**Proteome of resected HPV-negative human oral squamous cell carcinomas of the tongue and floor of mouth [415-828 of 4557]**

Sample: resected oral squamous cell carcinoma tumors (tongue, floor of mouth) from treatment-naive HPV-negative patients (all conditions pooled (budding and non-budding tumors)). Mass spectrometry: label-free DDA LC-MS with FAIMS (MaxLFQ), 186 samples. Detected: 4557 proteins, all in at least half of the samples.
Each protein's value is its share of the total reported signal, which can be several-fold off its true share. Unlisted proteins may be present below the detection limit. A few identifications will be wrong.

Rank	Gene	Name	Abundance (%)	Seen in
415	MVP	Major vault protein	0.03	186/186
416	PARK7	Parkinson disease protein 7	0.03	186/186
417	HNRNPF	Heterogeneous nuclear ribonucleoprotein F	0.03	186/186
418	HMGB2	High mobility group protein B2	0.03	186/186
419	AZU1	Azurocidin	0.03	184/186
420	RPL18A	Large ribosomal subunit protein eL20	0.03	186/186
421	SPTBN1	Spectrin beta chain, non-erythrocytic 1	0.03	186/186
422	APRT	Adenine phosphoribosyltransferase	0.03	186/186
423	MYOM2	Myomesin-2	0.03	143/186
424	SDC1	Syndecan-1	0.03	186/186
425	HSPG2	Basement membrane-specific heparan sulfate proteoglycan core protein	0.03	186/186
426	RPL9	Large ribosomal subunit protein uL6	0.03	186/186
427	HADHB	Trifunctional enzyme subunit beta, mitochondrial	0.03	186/186
428	S100A7	Protein S100-A7	0.03	171/186
429	CPNE1	Copine-1	0.03	186/186
430	ACTR3	Actin-related protein 3	0.03	186/186
431	RPL28	Large ribosomal subunit protein eL28	0.029	186/186
432	SPRR1B	Cornifin-B	0.029	175/186
433	APOH	Beta-2-glycoprotein 1	0.029	186/186
434	CS	Citrate synthase, mitochondrial	0.029	186/186
435	SF3B3	Splicing factor 3B subunit 3	0.029	186/186
436	ACTN2	Alpha-actinin-2	0.029	175/186
437	ATP5PO	ATP synthase peripheral stalk subunit OSCP, mitochondrial	0.029	186/186
438	RPS15	Small ribosomal subunit protein uS19	0.029	186/186
439	CKMT1A	Creatine kinase U-type, mitochondrial	0.029	184/186
440	DDX3X	ATP-dependent RNA helicase DDX3X	0.029	186/186
441	ERP29	Endoplasmic reticulum resident protein 29	0.029	186/186
442	NACA	Nascent polypeptide-associated complex subunit alpha, muscle-specific form	0.029	186/186
443	ARPC1B	Actin-related protein 2/3 complex subunit 1B	0.029	186/186
444	SERPINA3	Alpha-1-antichymotrypsin	0.029	186/186
445	MYL1	Myosin light chain 1/3, skeletal muscle isoform	0.029	186/186
446	XRCC5	X-ray repair cross-complementing protein 5	0.029	186/186
447	CALU	Calumenin	0.028	186/186
448	FHL1	Four and a half LIM domains protein 1	0.028	186/186
449	PTMA	Prothymosin alpha	0.028	186/186
450	VAPA	Vesicle-associated membrane protein-associated protein A	0.028	186/186
451	LTF	Lactotransferrin	0.028	186/186
452	IDH1	Isocitrate dehydrogenase [NADP] cytoplasmic	0.028	186/186
453	ARL6IP5	PRA1 family protein 3	0.028	186/186
454	CRYAB	Alpha-crystallin B chain	0.028	185/186
455	ATP1A1	Sodium/potassium-transporting ATPase subunit alpha-1	0.028	186/186
456	DIAPH1	Protein diaphanous homolog 1	0.028	186/186
457	RNH1	Ribonuclease inhibitor	0.028	186/186
458	CORO1C	Coronin-1C	0.028	186/186
459	REEP4	Receptor expression-enhancing protein 4	0.028	152/186
460	NAP1L1	Nucleosome assembly protein 1-like 1	0.028	186/186
461	ASPN	Asporin	0.028	186/186
462	TUBB3	Tubulin beta-3 chain	0.027	184/186
463	TMSB10	Thymosin beta-10	0.027	186/186
464	HADHA	Trifunctional enzyme subunit alpha, mitochondrial	0.027	186/186
465	HLA-C	HLA class I histocompatibility antigen, C alpha chain	0.027	186/186
466	COPA	Coatomer subunit alpha	0.027	186/186
467	RCN1	Reticulocalbin-1	0.027	186/186
468	PEBP1	Phosphatidylethanolamine-binding protein 1	0.027	186/186
469	DARS1	Aspartate--tRNA ligase, cytoplasmic	0.027	186/186
470	PHB1	Prohibitin 1	0.027	186/186
471	RACK1	Small ribosomal subunit protein RACK1	0.027	186/186
472	HNRNPUL1	Heterogeneous nuclear ribonucleoprotein U-like protein 1	0.027	186/186
473	MOGS	Mannosyl-oligosaccharide glucosidase	0.026	186/186
474	LRRC59	Leucine-rich repeat-containing protein 59	0.026	186/186
475	DSC3	Desmocollin-3	0.026	183/186
476	SOD2	Superoxide dismutase [Mn], mitochondrial	0.026	186/186
477	SQOR	Sulfide:quinone oxidoreductase, mitochondrial	0.026	186/186
478	PRKCSH	Glucosidase 2 subunit beta	0.026	186/186
479	PKP3	Plakophilin-3	0.026	186/186
480	PTGES3	Prostaglandin E synthase 3	0.026	186/186
481	RPS7	Small ribosomal subunit protein eS7	0.026	186/186
482	ELAVL1	ELAV-like protein 1	0.026	186/186
483	AKR1A1	Aldo-keto reductase family 1 member A1	0.026	186/186
484	VCL	Vinculin	0.026	186/186
485	RAB10	Ras-related protein Rab-10	0.026	186/186
486	HDGF	Hepatoma-derived growth factor	0.026	186/186
487	CAP1	Adenylyl cyclase-associated protein 1	0.026	186/186
488	GLUD1	Glutamate dehydrogenase 1, mitochondrial	0.026	186/186
489	A1BG	Alpha-1B-glycoprotein	0.026	186/186
490	CKM	Creatine kinase M-type	0.025	142/186
491	HNRNPR	Heterogeneous nuclear ribonucleoprotein R	0.025	186/186
492	ARPC5	Actin-related protein 2/3 complex subunit 5	0.025	186/186
493	EIF3C	Eukaryotic translation initiation factor 3 subunit C	0.025	186/186
494	F2	Prothrombin	0.025	186/186
495	FBL	rRNA 2'-O-methyltransferase fibrillarin	0.025	186/186
496	OGN	Mimecan	0.025	186/186
497	HLA-DRB1	HLA class II histocompatibility antigen, DRB1 beta chain	0.025	186/186
498	EIF3G	Eukaryotic translation initiation factor 3 subunit G	0.025	186/186
499	CTTN	Src substrate cortactin	0.025	186/186
500	RPL10	Large ribosomal subunit protein uL16	0.025	186/186
501	MYOF	Myoferlin	0.025	186/186
502	KRT76	Keratin, type II cytoskeletal 2 oral	0.025	175/186
503	ATP2A2	Sarcoplasmic/endoplasmic reticulum calcium ATPase 2	0.025	186/186
504	CARHSP1	Calcium-regulated heat-stable protein 1	0.025	186/186
505	SEPTIN2	Septin-2	0.025	186/186
506	HNRNPL	Heterogeneous nuclear ribonucleoprotein L	0.025	186/186
507	CCT5	T-complex protein 1 subunit epsilon	0.025	186/186
508	SH3BGRL3	SH3 domain-binding glutamic acid-rich-like protein 3	0.025	186/186
509	AKR1C2	Aldo-keto reductase family 1 member C2	0.024	186/186
510	EEF1B2	Elongation factor 1-beta	0.024	186/186
511	KRT18	Keratin, type I cytoskeletal 18	0.024	186/186
512	EIF4G1	Eukaryotic translation initiation factor 4 gamma 1	0.024	186/186
513	TUBB2A	Tubulin beta-2A chain	0.024	186/186
514	SERPING1	Plasma protease C1 inhibitor	0.024	186/186
515	SERPINC1	Antithrombin-III	0.024	186/186
516	HINT1	Adenosine 5'-monophosphoramidase HINT1	0.024	186/186
517	CRABP2	Cellular retinoic acid-binding protein 2	0.024	185/186
518	TARS1	Threonine--tRNA ligase 1, cytoplasmic	0.024	186/186
519	PSMA7	Proteasome subunit alpha type-7	0.024	186/186
520	DPYSL2	Dihydropyrimidinase-related protein 2	0.024	186/186
521	LMNB2	Lamin-B2	0.024	186/186
522	RALYL	RNA-binding Raly-like protein	0.024	186/186
523	RAB2A	Ras-related protein Rab-2A	0.024	186/186
524	RPS12	Small ribosomal subunit protein eS12	0.024	186/186
525	ST13	Hsc70-interacting protein	0.024	186/186
526	GSTO1	Glutathione S-transferase omega-1	0.024	186/186
527	LAD1	Ladinin-1	0.024	183/186
528	LRPPRC	Leucine-rich PPR motif-containing protein, mitochondrial	0.023	186/186
529	RPL32	Large ribosomal subunit protein eL32	0.023	186/186
530	ARPC2	Actin-related protein 2/3 complex subunit 2	0.023	186/186
531	CA1	Carbonic anhydrase 1	0.023	185/186
532	CORO1B	Coronin-1B	0.023	186/186
533	TPM1	Tropomyosin alpha-1 chain	0.023	184/186
534	SDHB	Succinate dehydrogenase [ubiquinone] iron-sulfur subunit, mitochondrial	0.023	186/186
535	ILF3	Interleukin enhancer-binding factor 3	0.023	186/186
536	DSC2	Desmocollin-2	0.023	182/186
537	RPS24	Small ribosomal subunit protein eS24	0.023	186/186
538	ATP5F1C	ATP synthase F(1) complex subunit gamma, mitochondrial	0.023	186/186
539	ORM2	Alpha-1-acid glycoprotein 2	0.023	186/186
540	PDCD6IP	Programmed cell death 6-interacting protein	0.023	186/186
541	S100A2	Protein S100-A2	0.023	178/186
542	KNG1	Kininogen-1	0.023	186/186
543	VCAN	Versican core protein	0.023	185/186
544	HNRNPDL	Heterogeneous nuclear ribonucleoprotein D-like	0.023	186/186
545	PSMB1	Proteasome subunit beta type-1	0.022	186/186
546	PSMC1	26S proteasome regulatory subunit 4	0.022	186/186
547	PPA1	Inorganic pyrophosphatase	0.022	186/186
548	UGP2	UTP--glucose-1-phosphate uridylyltransferase	0.022	186/186
549	RAC2	Ras-related C3 botulinum toxin substrate 2	0.022	186/186
550	MT-CO2	Cytochrome c oxidase subunit 2	0.022	186/186
551	HYOU1	Hypoxia up-regulated protein 1	0.022	186/186
552	CDK1	Cyclin-dependent kinase 1	0.022	186/186
553	CPNE3	Copine-3	0.022	186/186
554	EVPL	Envoplakin	0.022	182/186
555	PRG2	Bone marrow proteoglycan	0.022	165/186
556	PSMB8	Proteasome subunit beta type-8	0.022	186/186
557	TXNDC17	Thioredoxin domain-containing protein 17	0.022	186/186
558	ACAP1	Arf-GAP with coiled-coil, ANK repeat and PH domain-containing protein 1	0.022	186/186
559	PDLIM5	PDZ and LIM domain protein 5	0.022	186/186
560	MAP4	Microtubule-associated protein 4	0.022	186/186
561	CAND1	Cullin-associated NEDD8-dissociated protein 1	0.022	186/186
562	PTBP1	Polypyrimidine tract-binding protein 1	0.022	186/186
563	PSMA2	Proteasome subunit alpha type-2	0.022	186/186
564	MZB1	Marginal zone B- and B1-cell-specific protein	0.022	181/186
565	ENSA	Alpha-endosulfine	0.022	182/186
566	ANXA4	Annexin A4	0.022	186/186
567	SNRPD1	Small nuclear ribonucleoprotein Sm D1	0.022	186/186
568	RAB11B	Ras-related protein Rab-11B	0.022	186/186
569	VDAC2	Non-selective voltage-gated ion channel VDAC2	0.022	186/186
570	MATR3	Matrin-3	0.021	186/186
571	CMPK1	UMP-CMP kinase	0.021	186/186
572	RASAL3	RAS protein activator like-3	0.021	177/186
573	EIF4B	Eukaryotic translation initiation factor 4B	0.021	186/186
574	CAT	Catalase	0.021	186/186
575	SNRPD2	Small nuclear ribonucleoprotein Sm D2	0.021	186/186
576	IGKV3D-11	Immunoglobulin kappa variable 3D-11	0.021	185/186
577	UBE2V2	Ubiquitin-conjugating enzyme E2 variant 2	0.021	186/186
578	RPLP1	Large ribosomal subunit protein P1	0.021	186/186
579	PSMA4	Proteasome subunit alpha type-4	0.021	186/186
580	SSR4	Translocon-associated protein subunit delta	0.021	186/186
581	APCS	Serum amyloid P-component	0.021	186/186
582	EPX	Eosinophil peroxidase	0.021	171/186
583	DYNC1H1	Cytoplasmic dynein 1 heavy chain 1	0.021	186/186
584	KRT72	Keratin, type II cytoskeletal 72	0.021	182/186
585	SEPTIN9	Septin-9	0.021	186/186
586	FUBP1	Far upstream element-binding protein 1	0.021	186/186
587	FH	Fumarate hydratase, mitochondrial	0.021	186/186
588	CTNNA1	Catenin alpha-1	0.021	186/186
589	C1QBP	Complement component 1 Q subcomponent-binding protein, mitochondrial	0.021	186/186
590	IGHG4	Immunoglobulin heavy constant gamma 4	0.021	185/186
591	TRAP1	Heat shock protein 75 kDa, mitochondrial	0.021	186/186
592	CTSB	Cathepsin B	0.021	186/186
593	TACSTD2	Tumor-associated calcium signal transducer 2	0.021	185/186
594	AK1	Adenylate kinase isoenzyme 1	0.021	186/186
595	LAMA3	Laminin subunit alpha-3	0.021	185/186
596	OTUD7B	OTU domain-containing protein 7B	0.021	131/186
597	EWSR1	RNA-binding protein EWS	0.02	186/186
598	PARP1	Poly [ADP-ribose] polymerase 1	0.02	186/186
599	IGKV2-40	Immunoglobulin kappa variable 2-40	0.02	186/186
600	AK2	Adenylate kinase 2, mitochondrial	0.02	186/186
601	VPS4B	Vacuolar protein sorting-associated protein 4B	0.02	186/186
602	HNRNPUL2	Heterogeneous nuclear ribonucleoprotein U-like protein 2	0.02	186/186
603	ERP44	Endoplasmic reticulum resident protein 44	0.02	186/186
604	PLIN3	Perilipin-3	0.02	186/186
605	HK1	Hexokinase-1	0.02	186/186
606	CCT2	T-complex protein 1 subunit beta	0.02	186/186
607	CAVIN1	Caveolae-associated protein 1	0.02	186/186
608	CLU	Clusterin	0.02	186/186
609	ERH	Enhancer of rudimentary homolog	0.02	186/186
610	UQCRC1	Cytochrome b-c1 complex subunit 1, mitochondrial	0.02	186/186
611	CDC37	Hsp90 co-chaperone Cdc37	0.02	186/186
612	PGRMC1	Membrane-associated progesterone receptor component 1	0.02	186/186
613	CSNK2A1	Casein kinase II subunit alpha	0.02	186/186
614	KHSRP	Far upstream element-binding protein 2	0.02	186/186
615	ATP5PD	ATP synthase peripheral stalk subunit d, mitochondrial	0.02	186/186
616	THBS1	Thrombospondin-1	0.02	186/186
617	STT3A	Dolichyl-diphosphooligosaccharide--protein glycosyltransferase subunit STT3A	0.02	186/186
618	AKR1B10	Aldo-keto reductase family 1 member B10	0.02	178/186
619	CA2	Carbonic anhydrase 2	0.02	186/186
620	ACTR2	Actin-related protein 2	0.02	186/186
621	NAP1L4	Nucleosome assembly protein 1-like 4	0.02	186/186
622	PGRMC2	Membrane-associated progesterone receptor component 2	0.02	186/186
623	LAMP1	Lysosome-associated membrane glycoprotein 1	0.02	186/186
624	COL14A1	Collagen alpha-1(XIV) chain	0.02	186/186
625	PYGB	Glycogen phosphorylase, brain form	0.019	186/186
626	USP5	Ubiquitin carboxyl-terminal hydrolase 5	0.019	186/186
627	SLC25A6	ADP/ATP translocase 3	0.019	186/186
628	EHD2	EH domain-containing protein 2	0.019	186/186
629	ACADVL	Very long-chain specific acyl-CoA dehydrogenase, mitochondrial	0.019	186/186
630	BAIAP2	BAR/IMD domain-containing adapter protein 2	0.019	184/186
631	ANXA11	Annexin A11	0.019	186/186
632	ILF2	Interleukin enhancer-binding factor 2	0.019	186/186
633	PTPRC	Receptor-type tyrosine-protein phosphatase C	0.019	186/186
634	NPLOC4	Nuclear protein localization protein 4 homolog	0.019	186/186
635	HECTD3	E3 ubiquitin-protein ligase HECTD3	0.019	183/186
636	MARCKS	Myristoylated alanine-rich C-kinase substrate	0.019	186/186
637	RAB1B	Ras-related protein Rab-1B	0.019	186/186
638	CCT7	T-complex protein 1 subunit eta	0.019	186/186
639	HNRNPH3	Heterogeneous nuclear ribonucleoprotein H3	0.019	186/186
640	FTH1	Ferritin heavy chain	0.019	186/186
641	FLNC	Filamin-C	0.019	184/186
642	SLC3A2	Amino acid transporter heavy chain SLC3A2	0.019	186/186
643	ALDH2	Aldehyde dehydrogenase, mitochondrial	0.019	186/186
644	NHERF1	Na(+)/H(+) exchange regulatory cofactor NHE-RF1	0.019	186/186
645	BLVRB	Flavin reductase (NADPH)	0.019	186/186
646	ZNF185	Zinc finger protein 185	0.019	182/186
647	GNB2	Guanine nucleotide-binding protein G(I)/G(S)/G(T) subunit beta-2	0.019	186/186
648	F13A1	Coagulation factor XIII A chain	0.019	186/186
649	IGHA2	Immunoglobulin heavy constant alpha 2	0.019	184/186
650	ATP1B3	Sodium/potassium-transporting ATPase subunit beta-3	0.019	186/186
651	G6PD	Glucose-6-phosphate 1-dehydrogenase	0.019	186/186
652	CDV3	Protein CDV3 homolog	0.019	186/186
653	RAB5C	Ras-related protein Rab-5C	0.019	186/186
654	FKBP9	Peptidyl-prolyl cis-trans isomerase FKBP9	0.019	185/186
655	RPS21	Small ribosomal subunit protein eS21	0.019	186/186
656	APOB	Apolipoprotein B-100	0.019	186/186
657	PAFAH1B2	Platelet-activating factor acetylhydrolase IB subunit alpha2	0.019	186/186
658	ALDH9A1	4-trimethylaminobutyraldehyde dehydrogenase	0.019	186/186
659	CP	Ceruloplasmin	0.019	186/186
660	PNP	Purine nucleoside phosphorylase	0.019	186/186
661	NEB	Nebulin	0.018	175/186
662	SERPINB6	Serpin B6	0.018	186/186
663	CAPZA2	F-actin-capping protein subunit alpha-2	0.018	186/186
664	LBR	Delta(14)-sterol reductase LBR	0.018	186/186
665	PPP2R1A	Serine/threonine-protein phosphatase 2A 65 kDa regulatory subunit A alpha isoform	0.018	186/186
666	CBR3	Carbonyl reductase [NADPH] 3	0.018	186/186
667	HNRNPA0	Heterogeneous nuclear ribonucleoprotein A0	0.018	186/186
668	MYO1C	Unconventional myosin-Ic	0.018	186/186
669	NAGK	N-acetyl-D-glucosamine kinase	0.018	186/186
670	SNRPD3	Small nuclear ribonucleoprotein Sm D3	0.018	186/186
671	FBLN5	Fibulin-5	0.018	185/186
672	CSRP3	Cysteine and glycine-rich protein 3	0.018	119/186
673	SF3B2	Splicing factor 3B subunit 2	0.018	186/186
674	GPNMB	Transmembrane glycoprotein NMB	0.018	185/186
675	MAPRE1	Microtubule-associated protein RP/EB family member 1	0.018	186/186
676	TOR1AIP1	Torsin-1A-interacting protein 1	0.018	186/186
677	SEPTIN7	Septin-7	0.018	186/186
678	SNRPE	Small nuclear ribonucleoprotein E	0.018	186/186
679	ANP32A	Acidic leucine-rich nuclear phosphoprotein 32 family member A	0.018	186/186
680	CAPN2	Calpain-2 catalytic subunit	0.018	186/186
681	ENO2	Gamma-enolase	0.018	186/186
682	VARS1	Valine--tRNA ligase	0.018	186/186
683	PRKDC	DNA-dependent protein kinase catalytic subunit	0.018	186/186
684	CASP1	Caspase-1	0.018	185/186
685	GBP1	Guanylate-binding protein 1	0.018	186/186
686	TST	Thiosulfate sulfurtransferase	0.018	186/186
687	PML	Protein PML	0.018	186/186
688	UBE2N	Ubiquitin-conjugating enzyme E2 N	0.018	186/186
689	KRT9	Keratin, type I cytoskeletal 9	0.018	186/186
690	ITGAX	Integrin alpha-X	0.018	171/186
691	TNKS1BP1	182 kDa tankyrase-1-binding protein	0.018	186/186
692	CMA1	Chymase	0.018	182/186
693	RALY	RNA-binding protein Raly	0.018	186/186
694	CRIP2	Cysteine-rich protein 2	0.018	186/186
695	GLO1	Lactoylglutathione lyase	0.017	186/186
696	ITGA6	Integrin alpha-6	0.017	186/186
697	DSTN	Destrin	0.017	186/186
698	GNB1	Guanine nucleotide-binding protein G(I)/G(S)/G(T) subunit beta-1	0.017	186/186
699	HDLBP	Vigilin	0.017	186/186
700	G3BP1	Ras GTPase-activating protein-binding protein 1	0.017	186/186
701	ANP32B	Acidic leucine-rich nuclear phosphoprotein 32 family member B	0.017	186/186
702	SEC22B	Vesicle-trafficking protein SEC22b	0.017	186/186
703	FKBP3	Peptidyl-prolyl cis-trans isomerase FKBP3	0.017	186/186
704	DDX23	Probable ATP-dependent RNA helicase DDX23	0.017	186/186
705	CAV1	Caveolin-1	0.017	186/186
706	IFIT1B	Protein IFIT1 homolog B	0.017	186/186
707	RAP1B	Ras-related protein Rap-1b	0.017	186/186
708	ANXA3	Annexin A3	0.017	186/186
709	AHNAK2	Protein AHNAK2	0.017	185/186
710	SSR1	Translocon-associated protein subunit alpha	0.017	185/186
711	TPSB2	Tryptase beta-2	0.017	183/186
712	PSMC3	26S proteasome regulatory subunit 6A	0.017	186/186
713	VASP	Vasodilator-stimulated phosphoprotein	0.017	186/186
714	EML4	Echinoderm microtubule-associated protein-like 4	0.017	186/186
715	KRAS	GTPase KRas	0.017	186/186
716	EFEMP1	EGF-containing fibulin-like extracellular matrix protein 1	0.017	186/186
717	PSMB3	Proteasome subunit beta type-3	0.017	186/186
718	DBNL	Drebrin-like protein	0.017	186/186
719	DBI	Acyl-CoA-binding protein	0.017	186/186
720	SARS1	Serine--tRNA ligase, cytoplasmic	0.017	186/186
721	SARNP	SAP domain-containing ribonucleoprotein	0.017	186/186
722	RBM39	RNA-binding protein 39	0.017	186/186
723	NARS1	Asparagine--tRNA ligase, cytoplasmic	0.017	186/186
724	CNN2	Calponin-2	0.017	186/186
725	SAMHD1	Deoxynucleoside triphosphate triphosphohydrolase SAMHD1	0.017	186/186
726	YARS1	Tyrosine--tRNA ligase, cytoplasmic	0.017	186/186
727	RARS1	Arginine--tRNA ligase, cytoplasmic	0.017	186/186
728	BSG	Basigin	0.017	186/186
729	IFIT1	Antiviral innate immune response effector IFIT1	0.017	169/186
730	EFTUD2	116 kDa U5 small nuclear ribonucleoprotein component	0.017	186/186
731	MACROH2A2	Core histone macro-H2A.2	0.016	186/186
732	PRDX4	Peroxiredoxin-4	0.016	185/186
733	SRSF6	Serine/arginine-rich splicing factor 6	0.016	186/186
734	C9	Complement component C9	0.016	186/186
735	SRSF10	Serine/arginine-rich splicing factor 10	0.016	186/186
736	CAST	Calpastatin	0.016	186/186
737	MX1	Interferon-induced GTP-binding protein Mx1	0.016	186/186
738	PSMD2	26S proteasome non-ATPase regulatory subunit 2	0.016	186/186
739	DSG1	Desmoglein-1	0.016	167/186
740	MTFR1L	Mitochondrial fission regulator 1-like	0.016	151/186
741	CBX3	Chromobox protein homolog 3	0.016	186/186
742	ZYX	Zyxin	0.016	186/186
743	EIF2S2	Eukaryotic translation initiation factor 2 subunit 2	0.016	186/186
744	ECH1	Delta(3,5)-Delta(2,4)-dienoyl-CoA isomerase, mitochondrial	0.016	183/186
745	EDF1	Endothelial differentiation-related factor 1	0.016	186/186
746	KHDRBS1	KH domain-containing, RNA-binding, signal transduction-associated protein 1	0.016	186/186
747	CFB	Complement factor B	0.016	186/186
748	TRIM28	Transcription intermediary factor 1-beta	0.016	186/186
749	EIF2S1	Eukaryotic translation initiation factor 2 subunit 1	0.016	186/186
750	TMX1	Thioredoxin-related transmembrane protein 1	0.016	186/186
751	ACLY	ATP-citrate synthase	0.016	186/186
752	UQCRQ	Cytochrome b-c1 complex subunit 8	0.016	186/186
753	COX4I1	Cytochrome c oxidase subunit 4 isoform 1, mitochondrial	0.016	186/186
754	ETF1	Eukaryotic peptide chain release factor subunit 1	0.016	186/186
755	THY1	Thy-1 membrane glycoprotein	0.016	186/186
756	RAB27A	Ras-related protein Rab-27A	0.016	183/186
757	PPP1CA	Serine/threonine-protein phosphatase PP1-alpha catalytic subunit	0.016	186/186
758	KARS1	Lysine--tRNA ligase	0.016	186/186
759	COL17A1	Collagen alpha-1(XVII) chain	0.016	180/186
760	EIF4E	Eukaryotic translation initiation factor 4E	0.016	186/186
761	CDC42	Cell division control protein 42 homolog	0.016	186/186
762	PSMC2	26S proteasome regulatory subunit 7	0.016	186/186
763	NSF	Vesicle-fusing ATPase	0.016	186/186
764	CFH	Complement factor H	0.016	186/186
765	SNRPA	U1 small nuclear ribonucleoprotein A	0.016	186/186
766	KIF2A	Kinesin-like protein KIF2A	0.016	182/186
767	FABP4	Fatty acid-binding protein, adipocyte	0.016	171/186
768	DNAJB1	DnaJ homolog subfamily B member 1	0.016	186/186
769	RCC2	Protein RCC2	0.016	186/186
770	NME1	Nucleoside diphosphate kinase A	0.016	186/186
771	RALA	Ras-related protein Ral-A	0.015	186/186
772	MAT2A	S-adenosylmethionine synthase isoform type-2	0.015	186/186
773	PPP2CA	Serine/threonine-protein phosphatase 2A catalytic subunit alpha isoform	0.015	186/186
774	TCP1	T-complex protein 1 subunit alpha	0.015	186/186
775	SYPL1	Synaptophysin-like protein 1	0.015	157/186
776	RAB3B	Ras-related protein Rab-3B	0.015	186/186
777	SNRNP200	U5 small nuclear ribonucleoprotein 200 kDa helicase	0.015	186/186
778	CYFIP1	Cytoplasmic FMR1-interacting protein 1	0.015	186/186
779	SHMT2	Serine hydroxymethyltransferase, mitochondrial	0.015	186/186
780	PIN4	Peptidyl-prolyl cis-trans isomerase NIMA-interacting 4	0.015	185/186
781	TMOD3	Tropomodulin-3	0.015	186/186
782	LGALS3BP	Galectin-3-binding protein	0.015	186/186
783	OCIAD1	OCIA domain-containing protein 1	0.015	180/186
784	HSPA4	Heat shock 70 kDa protein 4	0.015	186/186
785	TGM2	Protein-glutamine gamma-glutamyltransferase 2	0.015	186/186
786	PRDX3	Thioredoxin-dependent peroxide reductase, mitochondrial	0.015	186/186
787	PDAP1	28 kDa heat- and acid-stable phosphoprotein	0.015	186/186
788	TXNL1	Thioredoxin-like protein 1	0.015	186/186
789	PCNA	Proliferating cell nuclear antigen	0.015	186/186
790	AMBP	Protein AMBP	0.015	186/186
791	CHCHD2	Coiled-coil-helix-coiled-coil-helix domain-containing protein 2	0.015	186/186
792	ETFB	Electron transfer flavoprotein subunit beta	0.015	186/186
793	ATP5MF	ATP synthase F(0) complex subunit f, mitochondrial	0.015	186/186
794	HSPH1	Heat shock protein 105 kDa	0.015	186/186
795	CYC1	Cytochrome c1, heme protein, mitochondrial	0.015	186/186
796	PPL	Periplakin	0.015	185/186
797	SH3GL1	Endophilin-A2	0.015	186/186
798	ARCN1	Coatomer subunit delta	0.015	186/186
799	SNX2	Sorting nexin-2	0.015	186/186
800	NUP98	Nuclear pore complex protein Nup98-Nup96	0.015	182/186
801	TMOD4	Tropomodulin-4	0.015	135/186
802	EHD1	EH domain-containing protein 1	0.015	186/186
803	EPPK1	Epiplakin	0.015	185/186
804	MTDH	Protein LYRIC	0.015	186/186
805	RNASE2	Non-secretory ribonuclease	0.015	169/186
806	RUVBL2	RuvB-like 2	0.015	186/186
807	EIF3D	Eukaryotic translation initiation factor 3 subunit D	0.015	186/186
808	TMED10	Transmembrane emp24 domain-containing protein 10	0.015	186/186
809	MAPK1	Mitogen-activated protein kinase 1	0.015	186/186
810	EHD4	EH domain-containing protein 4	0.015	186/186
811	ACP1	Low molecular weight phosphotyrosine protein phosphatase	0.015	186/186
812	RUVBL1	RuvB-like 1	0.015	186/186
813	LAMC1	Laminin subunit gamma-1	0.015	186/186
814	RCN3	Reticulocalbin-3	0.015	181/186
815	THRAP3	Thyroid hormone receptor-associated protein 3	0.015	186/186
816	APEX1	DNA repair nuclease/redox regulator APEX1	0.015	186/186
817	TTR	Transthyretin	0.014	185/186
818	HARS1	Histidine--tRNA ligase, cytoplasmic	0.014	186/186
819	CRYZ	Quinone oxidoreductase	0.014	184/186
820	SP100	Nuclear autoantigen Sp-100	0.014	186/186
821	UGDH	UDP-glucose 6-dehydrogenase	0.014	186/186
822	PCOLCE	Procollagen C-endopeptidase enhancer 1	0.014	184/186
823	KCTD12	BTB/POZ domain-containing protein KCTD12	0.014	186/186
824	SRM	Spermidine synthase	0.014	186/186
825	TMEM43	Transmembrane protein 43	0.014	186/186
826	IGHV3-72	Immunoglobulin heavy variable 3-72	0.014	185/186
827	TPPP3	Tubulin polymerization-promoting protein family member 3	0.014	185/186
828	H1-10	Histone H1.10	0.014	186/186